# Macrod2 – ADP-ribose glycohydrolase MACROD2 in Mus musculus [Q3UYG8]

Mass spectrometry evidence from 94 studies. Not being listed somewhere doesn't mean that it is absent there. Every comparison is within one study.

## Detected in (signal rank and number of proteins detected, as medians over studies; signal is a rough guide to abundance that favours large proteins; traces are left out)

primary neurons; rank 2400 of 9200 (1 study)
frontal cortex; rank 1900 of 5400 (2 studies, 1200 to 2600)
cerebral cortex; rank 2100 of 6600 (9 studies, middle half 1900 to 2700)
corpus callosum; rank 2000 of 5100 (2 studies, 1900 to 2000)
thalamus; rank 2700 of 8800 (1 study)
striatum; rank 2200 of 5700 (7 studies, 1200 to 3700)
dentate gyrus; rank 2000 of 4700 (1 study)
hypothalamus; rank 2400 of 6300 (5 studies, 1900 to 4300)
cortical neurons (Mus musculus with West Nile virus); rank 2100 of 4800 (1 study)
nucleus accumbens; rank 2400 of 5400 (1 study)
cerebellum; rank 2700 of 6600 (5 studies, 2000 to 4100)
hippocampus; rank 2400 of 5000 (25 studies, middle half 1900 to 2900)
cortical neurons; rank 2800 of 6500 (4 studies, 2100 to 3500)
peripheral nerve; rank 2000 of 2900 (1 study)
brain; rank 2900 of 6000 (25 studies, middle half 2100 to 3500)
prefrontal cortex; rank 2900 of 6200 (3 studies, 2300 to 3000)
midbrain; rank 2800 of 5100 (1 study)
cortex; rank 2600 of 4200 (3 studies, 1600 to 2600)
hippocampal neurons; rank 3700 of 8000 (1 study)
cortico-hippocampal neurons; rank 2500 of 3800 (1 study)
dentate gyrus granule cell layer; rank 2600 of 3700 (1 study)
dorsal root ganglion; rank 4600 of 8800 (2 studies, 4300 to 4900)
liver; rank 5600 of 11000 (1 study)
retina; rank 5000 of 7300 (1 study)
kidney; rank 7300 of 11000 (1 study)

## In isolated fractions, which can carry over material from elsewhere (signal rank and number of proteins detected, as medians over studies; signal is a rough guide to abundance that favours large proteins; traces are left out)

cortical neuron neurites, neurites; rank 900 of 4500 (1 study)
cerebral cortex, cytosol; rank 1500 of 8200 (1 study)
hippocampus, cytosol; rank 1600 of 7800 (1 study)
cortical neuron soma, soma; rank 1500 of 5800 (1 study)

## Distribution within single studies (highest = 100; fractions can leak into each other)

brain 100, liver 47, kidney 22
frontal cortex 100, septum 96, striatum 87, hippocampus 85, down to cerebellum 38

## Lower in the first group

spared nerve injury vs sham, 14 days after surgery [L3-5 dorsal root ganglia of 12-week-old female mice]: 1.5-fold (n=5)
spared nerve injury vs sham surgery, 14 days after [sciatic nerve of 4-week-old male mice]: 2.2-fold (n=6)

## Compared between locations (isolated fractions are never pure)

cerebellum vs frontal cortex [Mus musculus]: 2.6-fold lower (n=8)
kidney vs brain [Mus musculus]: 4.6-fold lower (n=2)
liver vs brain [Mus musculus]: 2.2-fold lower (n=2)